Title: PP_1721, Phosphoserine phosphatase in Pseudomonas putida

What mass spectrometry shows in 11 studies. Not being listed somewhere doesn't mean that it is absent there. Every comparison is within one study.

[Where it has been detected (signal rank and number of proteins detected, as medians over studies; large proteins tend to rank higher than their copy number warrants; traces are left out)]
* cultured cells	no. 1400 of 2100 (11 studies, middle half 1100 to 1400)

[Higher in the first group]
* CRISPRi PP_0368+PP_0437 vs control strain, in Pseudomonas putida KT2440 CRISPRi strains engineered for isoprenol production: 2.5-fold (n=3)
* CRISPRi PP_0368+PP_0812+PP_0813+PP_0815 vs control strain, in Pseudomonas putida KT2440 CRISPRi strains engineered for isoprenol production: 2.2-fold (n=3)

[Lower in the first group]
* L-malate added to D-alanine vs D-alanine alone, in engineered Pseudomonas putida KT2440 strain grown in M9 minimal medium: 2.3-fold (n=3)
* isoprenol vs no isoprenol, in Pseudomonas putida KT2440 strain HGL0500 cultured in M9 glucose medium: 3.9-fold (n=3)